== MCM6, DNA replication licensing factor MCM6, Homo sapiens [Q14566] (entries 1 to 290 of 1162) ==

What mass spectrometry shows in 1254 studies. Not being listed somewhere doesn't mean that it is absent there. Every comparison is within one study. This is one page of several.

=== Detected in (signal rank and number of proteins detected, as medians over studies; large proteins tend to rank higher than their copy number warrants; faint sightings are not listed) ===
CHME3 cells; #44 of 3800 (1 study)
KG-1 cells; #59 of 6000 (1 study)
GSC456 glioblastoma stem cells; #85 of 7000 (1 study)
cervical squamous cell carcinoma cells; #85 of 6300 (1 study)
HL-60 cells; #86 of 4600 (6 studies, 74 to 550)
KYSE-270 cells; #130 of 8300 (1 study)
giant cell tumor of bone cells; #120 of 7000 (1 study)
SIG-M5 cells; #110 of 5800 (1 study)
ALL-SIL cells; #86 of 3300 (1 study)
MOLT-4 cells; #110 of 5600 (2 studies, 98 to 130)
RS4;11 cells; #120 of 5800 (1 study)
EOL-1 cells; #120 of 5900 (1 study)
PLB-985 cells; #120 of 5900 (1 study)
ML-2 cells; #120 of 5800 (1 study)
ventricular zone; #82 of 2600 (1 study)
NALM-6 cells; #150 of 8100 (1 study)
stem cell-derived cerebral organoids; #120 of 5600 (1 study)
KBM-7 cells; #150 of 7500 (1 study)
T-ALL cells; #120 of 4800 (2 studies, 120 to 130)
KARPAS-45 cells; #100 of 3400 (1 study)
U1 cells (Homo sapiens with Human immunodeficiency virus 1); #140 of 6400 (1 study)
SET-2 cells; #140 of 5900 (1 study)
T2 cells; #130 of 4700 (1 study)
PL-21 cells; #140 of 5700 (1 study)
embryoid bodies; #160 of 7200 (1 study)
HEL92.1.7 cells; #140 of 5800 (1 study)
JeKo-1 cells; #140 of 5500 (1 study)
COR-L24 cells; #170 of 8500 (1 study)
Kasumi-1 cells; #130 of 4500 (3 studies, 110 to 210)
KMS-34 cells; #130 of 4700 (1 study)
PNT1A cells; #140 of 5300 (1 study)
TEX cells; #160 of 6800 (1 study)
ME-1 cells; #150 of 5800 (1 study)
OCI-Ly1 cells; #180 of 7900 (1 study)
P12-ICHIKAWA cells; #120 of 3300 (1 study)
WaGa cells (Homo sapiens with Merkel cell polyomavirus); #130 of 4200 (1 study)
CD34+ hematopoietic stem/progenitor cells; #170 of 7000 (1 study)
PEER cells; #120 of 3400 (1 study)
KG-1a cells; #160 of 6000 (1 study)
PeTa cells; #130 of 3700 (1 study)
Mono-Mac-6 cells; #160 of 6000 (1 study)
LOUCY cells; #130 of 3600 (1 study)
SKM-1 cells; #170 of 6000 (1 study)
HPB-ALL cells; #120 of 3200 (1 study)
LS180 cells; #230 of 11000 (1 study)
MKL-1 cells (Homo sapiens with Merkel cell polyomavirus); #140 of 3900 (1 study)
OCI-AML2 cells; #160 of 5200 (2 studies, 150 to 170)
MM6 cells; #170 of 5900 (1 study)
pancreatic stellate cells; #140 of 4200 (1 study)
A673 cells; #170 of 5900 (2 studies, 140 to 200)
SNU-C5 cells; #200 of 8000 (1 study)
SNU-C5 cells (Homo sapiens with Escherichia coli); #210 of 9100 (1 study)
A549 cells (Homo sapiens with Human adenovirus C serotype 5); #170 of 5600 (1 study)
MDA-MB-435 cells; #100 of 2000 (1 study)
CD34+ bone marrow cells; #150 of 4100 (1 study)
OE33 cells; #160 of 4600 (2 studies, 150 to 160)
OCI-AML5 cells; #180 of 5900 (1 study)
SK-N-BE(2) cells (Homo sapiens with Human alphaherpesvirus 3); #180 of 5600 (1 study)
CCRF-CEM cells; #150 of 3600 (1 study)
U937 cells; #180 of 5400 (6 studies, 82 to 220)
iPS cells; #140 of 3400 (5 studies, 100 to 500)
cancer cell lines; #210 of 6900 (2 studies, 150 to 270)
SaOS-2 cells; #190 of 5400 (2 studies, 160 to 210)
naive pluripotent stem cells; #170 of 4300 (1 study)
KM12L4a cells; #190 of 5600 (1 study)
Burkitt lymphoma tumor; #180 of 4900 (1 study)
lymphoblastoid cells; #160 of 3600 (2 studies, 120 to 200)
A549-ACE2 cells (Homo sapiens with Severe acute respiratory syndrome-related coronavirus); #200 of 5700 (1 study)
Merkel cell carcinoma xenograft tumor (Homo sapiens with Mus musculus); #270 of 11000 (1 study)
SD-1 cells; #200 of 5700 (1 study)
acute myeloid leukemia cells; #170 of 4300 (1 study)
LM3 cells; #190 of 5300 (1 study)
embryonic stem cells; #220 of 7100 (6 studies, 79 to 760)
1321N1 cells; #270 of 11000 (1 study)
cultured cancer cells; #240 of 8300 (1 study)
THP-1 cells (Homo sapiens with Semliki Forest virus); #190 of 4900 (1 study)
1BR3-hTERT cells; #230 of 7400 (1 study)
low-grade serous ovarian cancer cells; #160 of 3400 (1 study)
Huh7 cells (Homo sapiens with SARS coronavirus); #220 of 6500 (1 study)
LNCaP AI cells; #220 of 6700 (1 study)
UT-7 cells; #210 of 5900 (1 study)
OCI-AML3 cells; #180 of 4300 (3 studies, 150 to 580)
Ewing sarcoma cells; #240 of 7300 (1 study)
OMM2.3 cells; #160 of 3300 (1 study)
293T cells (Homo sapiens with Severe acute respiratory syndrome coronavirus 2); #240 of 7600 (1 study)
451Lu cells; #180 of 4000 (1 study)
NT2-D1 cells; #200 of 4800 (1 study)
JJN-3 cells; #260 of 8400 (1 study)
Ewing sarcoma xenograft tumors (Homo sapiens with Mus musculus); #220 of 5600 (1 study)
ovarian clear cell carcinoma cells; #230 of 6100 (1 study)
Jurkat cells; #220 of 5600 (19 studies, middle half 170 to 400)
HSB-2 cells; #170 of 3300 (1 study)
A549 cells (Homo sapiens with Simian adenovirus Y25 with Severe acute respiratory syndrome coronavirus 2); #250 of 6400 (1 study)
osteosarcoma cells; #260 of 7100 (1 study)
A549-ACE2 cells; #240 of 5700 (3 studies, 200 to 290)
lymphoma cell lines; #300 of 9100 (1 study)
SU.86.86 cells; #280 of 7900 (1 study)
Flp-In T-REx 293 cells; #290 of 8300 (1 study)
SCC13 cells; #210 of 4400 (1 study)
MCF7 and T47D cells; #280 of 7400 (1 study)
HSMM-C3 cells; #210 of 4100 (1 study)
neural stem cell spheroids; #170 of 2600 (1 study)
prostate cancer cells; #280 of 7100 (3 studies, 160 to 920)
RD cells (Homo sapiens with Enterovirus A71); #170 of 2600 (1 study)
MOLT-16 cells; #200 of 3400 (1 study)
SW1710 cells; #170 of 2500 (1 study)
UM-UC-3 cells; #220 of 4100 (2 studies, 110 to 330)
tumor pericytes; #260 of 5600 (1 study)
induced pluripotent stem cells; #290 of 7000 (20 studies, middle half 150 to 350)
SCaBER cells; #260 of 5400 (1 study)
SK-MEL-28 cells; #300 of 7000 (2 studies)
A549-ACE2 cells (Homo sapiens with Severe acute respiratory syndrome coronavirus 2); #270 of 5700 (3 studies, 200 to 310)
SW480 and SW620 cells; #220 of 3700 (1 study)
activated CD4+ T cells; #220 of 3400 (1 study)
vertebra bone marrow; #270 of 5400 (1 study)
OV81.2 cells; #320 of 7200 (1 study)
HFFF2 cells (Homo sapiens with Human betaherpesvirus 5); #310 of 6800 (1 study)
HEK293A cells; #250 of 4400 (1 study)
Panc 10.05 cells; #280 of 5500 (1 study)
HCCLM3 cells; #290 of 5800 (1 study)
SW480 cells; #310 of 6500 (9 studies, middle half 260 to 380)
Caco-2 cells (Homo sapiens with Severe acute respiratory syndrome coronavirus 2); #280 of 5100 (4 studies, 250 to 300)
RKO cells; #280 of 5200 (9 studies, middle half 270 to 330)
H9 embryonic stem cells; #260 of 4600 (1 study)
Expi293F cells; #240 of 3400 (1 study)
RPMI-8226 cells; #280 of 4900 (3 studies, 140 to 370)
CD4+ T cells; #360 of 7700 (3 studies, 240 to 410)
D283 Med cells; #400 of 9600 (1 study)
iPSC-derived neuronal cells; #360 of 7600 (1 study)
A549-hACE2 cells (Homo sapiens with Severe acute respiratory syndrome coronavirus 2); #340 of 6700 (1 study)
MD55A3 cells; #360 of 7700 (1 study)
iPSC-derived cardiac cells; #340 of 6800 (1 study)
293T cells; #300 of 5400 (2 studies, 260 to 350)
CHP-212 cells; #180 of 1900 (1 study)
OCI cells; #220 of 2900 (1 study)
MM.1S cells; #310 of 5600 (8 studies, middle half 150 to 420)
SUP-T1 cells; #220 of 2700 (2 studies, 99 to 340)
A549 cells (Homo sapiens with Influenza A virus); #360 of 7100 (4 studies, 170 to 710)
THP-1 cells; #280 of 4400 (20 studies, middle half 190 to 470)
Ramos cells; #290 of 4500 (5 studies, 200 to 670)
mobilized peripheral blood CD34+ cells; #400 of 8300 (1 study)
bladder cancer cell lines; #300 of 4900 (1 study)
HAP1 cells; #370 of 7000 (12 studies, middle half 230 to 470)
mammary epithelial and breast cancer cell lines; #290 of 4300 (1 study)
HMC3 cells; #400 of 8100 (2 studies, 350 to 440)
QBI-293 cells; #370 of 7000 (1 study)
MEL202 R625G-DEG cells; #400 of 7900 (1 study)
Huh7 cells (Homo sapiens with MERS coronavirus); #380 of 6900 (1 study)
peripheral blood leukemia cells; #340 of 5600 (3 studies, 310 to 450)
TT cells; #410 of 8100 (1 study)
A549-hACE2 cells; #370 of 6700 (1 study)
RERF-LC-KJ cells; #260 of 3300 (1 study)
SH-SY5Y cells; #380 of 7100 (16 studies, middle half 280 to 510)
HFFF-TERT fibroblasts (Homo sapiens with Vaccinia virus); #380 of 6900 (2 studies, 340 to 420)
Hep3B2.1-7 cells; #370 of 6600 (1 study)
NLF cells; #280 of 3600 (1 study)
peripheral blood AML blasts; #340 of 5500 (1 study)
NCI-H1568 cells; #390 of 7200 (1 study)
Caco-2 cells; #320 of 4900 (6 studies, 250 to 1600)
gastric cancer cell lines; #400 of 7500 (1 study)
prostate tumor orthograft (Homo sapiens with Mus musculus); #250 of 3000 (1 study)
HLE-B3 cells; #320 of 4600 (1 study)
SW48 cells; #270 of 3400 (1 study)
neural stem cells; #430 of 8400 (2 studies, 180 to 690)
HCT116 cells; #340 of 5100 (34 studies, middle half 270 to 560)
U2OS cells; #330 of 4800 (20 studies, middle half 290 to 570)
HFFF-TERT fibroblasts; #400 of 6900 (2 studies, 350 to 450)
HK-2 cells (Homo sapiens with Severe acute respiratory syndrome coronavirus 2); #320 of 4300 (1 study)
low-density neutrophils; #280 of 3200 (1 study)
T cells; #300 of 3900 (6 studies, 140 to 840)
MAST109 cells; #460 of 8700 (1 study)
AML cells; #380 of 5800 (4 studies, 130 to 1200)
C-28/I2 cells; #310 of 3800 (1 study)
iPSC-derived podocytes; #290 of 3400 (1 study)
NBL-S cells; #310 of 3900 (1 study)
H1299 cells; #430 of 7300 (3 studies, 360 to 510)
OECM-1 cells; #410 of 6700 (1 study)
BJ-5ta cells; #400 of 6400 (1 study)
SEM cells; #460 of 8100 (1 study)
LNCaP-abl cells; #220 of 1900 (1 study)
trophectoderm-like cells; #470 of 8600 (1 study)
RC-K8 cells; #450 of 7800 (1 study)
Huh7 cells; #410 of 6500 (14 studies, middle half 330 to 740)
NB1 cells; #470 of 8300 (2 studies, 250 to 680)
DKFZ-BT66 cells; #390 of 5700 (1 study)
renal proximal tubular epithelial cells (Homo sapiens with BK polyomavirus); #440 of 7500 (1 study)
Huh7 cells (Homo sapiens with Severe acute respiratory syndrome coronavirus 2); #400 of 5900 (2 studies, 280 to 500)
CD8+ CAR-T cells; #410 of 6400 (1 study)
CD4+ CAR-T cells; #370 of 5100 (1 study)
HEK293T cells; #370 of 4900 (49 studies, middle half 290 to 520)
hematopoietic stem cells; #310 of 3500 (1 study)
OV231 cells; #450 of 7200 (1 study)
MOLM-13 cells; #370 of 4800 (4 studies, 160 to 510)
MDA-MB-468 cells; #400 of 5600 (5 studies, 320 to 620)
NB4 cells; #370 of 4900 (2 studies, 100 to 650)
92-1 cells; #290 of 2900 (1 study)
AC16 cells (Homo sapiens with Severe acute respiratory syndrome coronavirus 2); #360 of 4400 (1 study)
K562 cells; #410 of 5900 (24 studies, middle half 260 to 580)
iPSC-derived cardiomyocyte differentiation culture; #360 of 4400 (1 study)
A431/CCKBR cells; #320 of 3500 (1 study)
GAMG cells; #460 of 7000 (2 studies, 270 to 640)
BT-549 cells; #420 of 5900 (4 studies, 330 to 850)
SW620 cells; #390 of 5000 (6 studies, 220 to 880)
pelvis bone marrow; #410 of 5500 (1 study)
BPH1 cells; #220 of 1600 (1 study)
NCI-H929 cells; #510 of 8500 (1 study)
SiHa cells (Homo sapiens with Human papillomavirus type 16); #350 of 3900 (1 study)
induced regulatory T cells; #330 of 3500 (1 study)
ERα-CALUX cells; #380 of 4700 (1 study)
Mast97 cells; #520 of 8700 (1 study)
bone marrow leukemic blasts; #260 of 2200 (1 study)
A549 cells (Homo sapiens with Influenza B virus); #410 of 5300 (1 study)
SeAx cells; #330 of 3500 (1 study)
BxPC-3 cells; #330 of 3300 (3 studies, 320 to 760)
ChiPS4 cells; #350 of 3900 (1 study)
neural progenitor cells; #430 of 5700 (5 studies, 360 to 730)
C1R cells; #270 of 2200 (1 study)
MIA PaCa-2 cells; #410 of 5100 (13 studies, middle half 290 to 560)
Patu-T cells; #300 of 2800 (1 study)
renal proximal tubular epithelial cells; #500 of 7500 (1 study)
EA.hy926 cells; #520 of 7900 (2 studies, 460 to 580)
HEK293 cells; #430 of 5300 (54 studies, middle half 310 to 600)
U251 cells; #430 of 5400 (3 studies, 360 to 490)
medulloblastoma; #510 of 7700 (2 studies, 290 to 740)
iPSC-derived astrocytes (Homo sapiens with JC polyomavirus); #520 of 7600 (1 study)
pluripotent stem cells; #450 of 5600 (1 study)
Flp-In 293 cells; #520 of 7700 (1 study)
LS174T cells; #410 of 4700 (2 studies, 370 to 460)
H441 cells; #520 of 7600 (3 studies, 430 to 680)
NCM460 cells; #220 of 1300 (1 study)
A549 cells; #480 of 6200 (30 studies, middle half 330 to 750)
H4 neuroglioma cells; #360 of 3500 (1 study)
B-ALL cells; #260 of 1800 (1 study)
bone marrow mesenchymal stem cells; #460 of 5500 (2 studies, 320 to 590)
colorectal cancer organoids; #420 of 4600 (4 studies, 400 to 660)
TIG-3 cells; #510 of 6700 (1 study)
A2780 cells; #490 of 6100 (4 studies, 460 to 900)
NT2 cells; #490 of 6100 (2 studies, 480 to 510)
EBC-1 cells; #450 of 5000 (2 studies, 380 to 520)
LS1034 cells; #560 of 7900 (1 study)
leukemic stem/progenitor cells; #570 of 7800 (1 study)
SK-N-BE(2) cells; #520 of 6600 (2 studies, 190 to 850)
A1847 cells; #430 of 4400 (1 study)
HEK293 Flp-In cells; #600 of 8400 (1 study)
LX-2 cells; #560 of 7300 (2 studies, 410 to 710)
LM2 cells; #560 of 7400 (1 study)
HEL cells; #490 of 5500 (1 study)
SK-N-SH cells (Homo sapiens with Severe acute respiratory syndrome coronavirus 2); #450 of 4600 (1 study)
HUVEC-CS cells; #510 of 5900 (1 study)
SNU-423 cells; #540 of 6600 (1 study)
HaCaT cells (Homo sapiens with Human alphaherpesvirus 1); #510 of 5800 (1 study)
NCI-H660 cells; #650 of 9500 (1 study)
fibroblasts (Homo sapiens with Human betaherpesvirus 5); #550 of 6900 (1 study)
DLD-1 cells; #410 of 3800 (9 studies, middle half 280 to 610)
MCF7 cells; #430 of 4100 (38 studies, middle half 270 to 670)
GP2d cells; #530 of 6200 (1 study)
OVCAR-8 cells; #520 of 6000 (3 studies, 520 to 1100)
SK-N-SH cells (Homo sapiens with Japanese encephalitis virus); #380 of 3200 (1 study)
ECRF24 cells; #390 of 3300 (1 study)
DU145 cells; #540 of 6200 (2 studies, 410 to 660)
VCaP cells; #540 of 6300 (2 studies, 340 to 750)
LN-229 cells; #300 of 2000 (2 studies, 160 to 440)
OPM-2 cells; #620 of 8100 (1 study)
DAOY cells; #530 of 5900 (2 studies, 410 to 650)
urothelial tumor cells; #420 of 3700 (1 study)
DKFZ-BT40 cells; #520 of 5600 (1 study)
JSQ-3 cells; #400 of 3300 (1 study)
neuroblastoma cells; #360 of 2700 (2 studies, 210 to 510)
imBMEP-A cells; #410 of 3500 (1 study)
H4 cells; #500 of 5100 (1 study)
vertebra; #530 of 5700 (1 study)
bone marrow plasma cells; #540 of 5900 (1 study)
bone marrow stromal stem cells; #430 of 3700 (1 study)
MV4-11 cells; #560 of 6300 (6 studies, 160 to 900)
VM-Cub-1 cells; #350 of 2400 (1 study)
2102Ep cells; #400 of 3200 (1 study)
T-REx-293 cells; #600 of 7100 (2 studies, 370 to 830)
SW1990 cells; #600 of 7000 (1 study)
IGROV1 cells; #520 of 5200 (1 study)
143B cells; #490 of 4500 (1 study)
HEK293T cells (Homo sapiens with Severe acute respiratory syndrome coronavirus 2); #530 of 5200 (1 study)
MelJuSo cells; #520 of 5000 (2 studies, 440 to 600)
colon cancer cells; #580 of 6100 (1 study)
HBLAK cells; #360 of 2400 (1 study)
urothelial tumoroids; #460 of 3800 (1 study)
A-498 cells; #540 of 5300 (2 studies, 500 to 590)
LUHMES cells; #510 of 4700 (2 studies, 420 to 610)
hESC-derived organoids; #630 of 7200 (1 study)
MDA-MB-231-LM2 cells; #560 of 5600 (1 study)
AC16 cells; #600 of 6500 (2 studies, 590 to 610)